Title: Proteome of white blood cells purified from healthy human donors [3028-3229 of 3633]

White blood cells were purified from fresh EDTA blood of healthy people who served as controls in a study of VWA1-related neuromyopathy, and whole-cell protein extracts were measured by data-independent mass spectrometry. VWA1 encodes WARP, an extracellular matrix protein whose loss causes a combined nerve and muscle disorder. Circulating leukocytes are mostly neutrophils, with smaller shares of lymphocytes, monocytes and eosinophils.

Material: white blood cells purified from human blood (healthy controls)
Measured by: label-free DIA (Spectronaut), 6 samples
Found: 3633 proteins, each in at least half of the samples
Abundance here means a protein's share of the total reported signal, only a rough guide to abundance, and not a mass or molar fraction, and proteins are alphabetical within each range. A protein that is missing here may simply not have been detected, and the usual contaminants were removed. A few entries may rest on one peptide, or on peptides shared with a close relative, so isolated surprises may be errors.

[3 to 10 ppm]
AAK1, AP2-associated protein kinase 1
ABCC1, Multidrug resistance-associated protein 1
ABHD17B, Alpha/beta hydrolase domain-containing protein 17B
ACYP2, Acylphosphatase-2
ADK, Adenosine kinase
ALCAM, CD166 antigen
ARMC10, Armadillo repeat-containing protein 10
BAG6, Large proline-rich protein BAG6
BANF1, Barrier-to-autointegration factor
BAZ1A, Bromodomain adjacent to zinc finger domain protein 1A
BCAT1, Branched-chain-amino-acid aminotransferase, cytosolic
BCL11B, B-cell lymphoma/leukemia 11B
BCL2L1, Bcl-2-like protein 1
BORCS6, BLOC-1-related complex subunit 6
BRD3, Bromodomain-containing protein 3
C11orf68, UPF0696 protein C11orf68
C2CD2L, Phospholipid transfer protein C2CD2L
C4A, Complement C4-A
C4B, Complement C4-B
CALHM5, Calcium homeostasis modulator protein 5
CBR4, 3-oxoacyl-[acyl-carrier-protein] reductase
CCN2, CCN family member 2
CD3G, T-cell surface glycoprotein CD3 gamma chain
CDC27, Cell division cycle protein 27 homolog
CDKN2AIP, CDKN2A-interacting protein
CEMIP2, Cell surface hyaluronidase CEMIP2
CHTOP, Chromatin target of PRMT1 protein
CIAPIN1, Anamorsin
CIRBP, Cold-inducible RNA-binding protein
CLIP2, CAP-Gly domain-containing linker protein 2
CLPTM1, Putative lipid scramblase CLPTM1
CMAS, N-acylneuraminate cytidylyltransferase
CNOT3, CCR4-NOT transcription complex subunit 3
COG6, Conserved oligomeric Golgi complex subunit 6
CPQ, Carboxypeptidase Q
CPT2, Carnitine O-palmitoyltransferase 2, mitochondrial
CUX1, Homeobox protein cut-like 1
CWC15, Spliceosome-associated protein CWC15 homolog
DDX42, ATP-dependent RNA helicase DDX42
DENR, Density-regulated protein
DHX29, ATP-dependent RNA helicase DHX29
DNM3, Dynamin-3
DPY19L3, Protein C-mannosyl-transferase DPY19L3
DRG2, Developmentally-regulated GTP-binding protein 2
DYRK1A, Dual specificity tyrosine-phosphorylation-regulated kinase 1A
ECI1, Enoyl-CoA delta isomerase 1, mitochondrial
EIF2B2, Translation initiation factor eIF2B subunit beta
EIF5B, Eukaryotic translation initiation factor 5B
EP300, Histone acetyltransferase p300
EVI2B, Protein EVI2B
FAAH, Fatty-acid amide hydrolase 1
FDXR, NADPH:adrenodoxin oxidoreductase, mitochondrial
FOLR3, Folate receptor gamma
FSTL1, Follistatin-related protein 1
FUT8, Alpha-(1,6)-fucosyltransferase
GABARAP, Gamma-aminobutyric acid receptor-associated protein
GCC2, GRIP and coiled-coil domain-containing protein 2
GCDH, Glutaryl-CoA dehydrogenase, mitochondrial
GOSR2, Golgi SNAP receptor complex member 2
GPX3, Glutathione peroxidase 3
GSDMD, Gasdermin-D
GSTT1, Glutathione S-transferase theta-1
GTPBP1, GTP-binding protein 1
GZMH, Granzyme H
GZMM, Granzyme M
HBG2, Hemoglobin subunit gamma-2
HEATR1, HEAT repeat-containing protein 1
HEBP2, Heme-binding protein 2
HLA-DQB1, HLA class II histocompatibility antigen, DQ beta 1 chain
HMOX2, Heme oxygenase 2
HPX, Hemopexin
IDH3B, Isocitrate dehydrogenase [NAD] subunit beta, mitochondrial
IDS, Iduronate 2-sulfatase
IFIT2, Interferon-induced protein with tetratricopeptide repeats 2
IFIT5, Interferon-induced protein with tetratricopeptide repeats 5
INPP4A, Inositol polyphosphate-4-phosphatase type I A
INTS3, Integrator complex subunit 3
ITPA, Inosine triphosphate pyrophosphatase
IWS1, Protein IWS1 homolog
KIF13B, Kinesin-like protein KIF13B
KNTC1, Kinetochore-associated protein 1
LANCL2, LanC-like protein 2
LGALS12, Galectin-12
LGALS3BP, Galectin-3-binding protein
LIG4, DNA ligase 4
LIMA1, LIM domain and actin-binding protein 1
LSS, Lanosterol synthase
LUC7L3, Luc7-like protein 3
MAN2C1, Alpha-mannosidase 2C1
MAP3K5, Mitogen-activated protein kinase kinase kinase 5
MB, Myoglobin
MBNL1, Muscleblind-like protein 1
MCTP2, Multiple C2 and transmembrane domain-containing protein 2
MIDEAS, Mitotic deacetylase-associated SANT domain protein
MIEF1, Mitochondrial dynamics protein MIEF1
MRI1, Methylthioribose-1-phosphate isomerase
MRPL44, Large ribosomal subunit protein mL44
MRPS35, Small ribosomal subunit protein mS35
MRPS5, Small ribosomal subunit protein uS5m
MSH6, DNA mismatch repair protein Msh6
MTMR9, Myotubularin-related protein 9
MTOR, Serine/threonine-protein kinase mTOR
MX1, Interferon-induced GTP-binding protein Mx1
NACC1, Nucleus accumbens-associated protein 1
NCALD, Neurocalcin-delta
NCLN, BOS complex subunit NCLN
NDUFA10, NADH dehydrogenase [ubiquinone] 1 alpha subcomplex subunit 10, mitochondrial
NFYC, Nuclear transcription factor Y subunit gamma
NOP2, 28S rRNA (cytosine(4447)-C(5))-methyltransferase
NT5DC1, 5'-nucleotidase domain-containing protein 1
NUB1, NEDD8 ultimate buster 1
NUP188, Nucleoporin NUP188
OGFRL1, Opioid growth factor receptor-like protein 1
OSBPL2, Oxysterol-binding protein-related protein 2
OTUD6B, Deubiquitinase OTUD6B
PACC1, Proton-activated chloride channel
PBDC1, Protein PBDC1
PBRM1, Protein polybromo-1
PDE3A, cGMP-inhibited 3',5'-cyclic phosphodiesterase 3A
PEX14, Peroxisomal membrane protein PEX14
PHF14, PHD finger protein 14
PLSCR3, Phospholipid scramblase 3
POTEI, POTE ankyrin domain family member I
PPA2, Inorganic pyrophosphatase 2, mitochondrial
PPP1R3D, Protein phosphatase 1 regulatory subunit 3D
PRKAR1B, cAMP-dependent protein kinase type I-beta regulatory subunit
PSEN1, Presenilin-1
PTPN23, Tyrosine-protein phosphatase non-receptor type 23
PTPN9, Tyrosine-protein phosphatase non-receptor type 9
PTRH2, Peptidyl-tRNA hydrolase 2, mitochondrial
PYM1, Partner of Y14 and mago
RAB37, Ras-related protein Rab-37
RAB3GAP1, Rab3 GTPase-activating protein catalytic subunit
RAB44, Ras-related protein Rab-44
RAB4A, Ras-related protein Rab-4A
RAB5A, Ras-related protein Rab-5A
RABEP1, Rab GTPase-binding effector protein 1
RABGAP1L, Rab GTPase-activating protein 1-like
RABGGTA, Geranylgeranyl transferase type-2 subunit alpha
RALA, Ras-related protein Ral-A
RALBP1, RalA-binding protein 1
RAPGEF6, Rap guanine nucleotide exchange factor 6
RCC1, Regulator of chromosome condensation
RGS6, Regulator of G-protein signaling 6
RHOC, Rho-related GTP-binding protein RhoC
RNF13, E3 ubiquitin-protein ligase RNF13
SAFB2, Scaffold attachment factor B2
SAMD9L, Sterile alpha motif domain-containing protein 9-like
SARNP, SAP domain-containing ribonucleoprotein
SEC24A, Protein transport protein Sec24A
SEPTIN5, Septin-5
SGK3, Serine/threonine-protein kinase Sgk3
SIDT1, SID1 transmembrane family member 1
SLC25A12, Electrogenic aspartate/glutamate antiporter SLC25A12, mitochondrial
SLC25A35, Solute carrier family 25 member 35
SLC30A1, Proton-coupled zinc antiporter SLC30A1
SLC30A7, Zinc transporter 7
SLC35A4, SLC35A4 upstream open reading frame protein
SLC6A6, Sodium- and chloride-dependent taurine transporter
SLTM, SAFB-like transcription modulator
SMYD3, Histone-lysine N-methyltransferase SMYD3
SNAP29, Synaptosomal-associated protein 29
SNRPB2, U2 small nuclear ribonucleoprotein B''
SNX4, Sorting nexin-4
SOS1, Son of sevenless homolog 1
SPNS1, Protein spinster homolog 1
SQSTM1, Sequestosome-1
SRBD1, S1 RNA-binding domain-containing protein 1
SRP68, Signal recognition particle subunit SRP68
SRRM1, Serine/arginine repetitive matrix protein 1
STAM, Signal transducing adapter molecule 1
STAT2, Signal transducer and activator of transcription 2
STX18, Syntaxin-18
SUCLG2, Succinate--CoA ligase [GDP-forming] subunit beta, mitochondrial
SUDS3, Sin3 histone deacetylase corepressor complex component SDS3
SUPT5H, Transcription elongation factor SPT5
TBC1D5, TBC1 domain family member 5
TBL1XR1, F-box-like/WD repeat-containing protein TBL1XR1
TERF2IP, Telomeric repeat-binding factor 2-interacting protein 1
TMC6, Transmembrane channel-like protein 6
TMEM41A, Transmembrane protein 41A
TMEM87A, Transmembrane protein 87A
TMEM87B, Transmembrane protein 87B
TMX4, Thioredoxin-related transmembrane protein 4
TPST2, Protein-tyrosine sulfotransferase 2
TRAPPC12, Trafficking protein particle complex subunit 12
TRAPPC14, Trafficking protein particle complex subunit 14
TRRAP, Transformation/transcription domain-associated protein
TUBB4A, Tubulin beta-4A chain
TUBGCP3, Gamma-tubulin complex component 3
UBE2Z, Ubiquitin-conjugating enzyme E2 Z
VKORC1, Vitamin K epoxide reductase complex subunit 1
VPS26C, Vacuolar protein sorting-associated protein 26C
VWA5A, von Willebrand factor A domain-containing protein 5A
WARS2, Tryptophan--tRNA ligase, mitochondrial
WASHC2C, WASH complex subunit 2C
WDR48, WD repeat-containing protein 48
XPO6, Exportin-6
YLPM1, YLP motif-containing protein 1
ZFYVE1, Zinc finger FYVE domain-containing protein 1
ZMYND11, Zinc finger MYND domain-containing protein 11
ZNF580, Zinc finger protein 580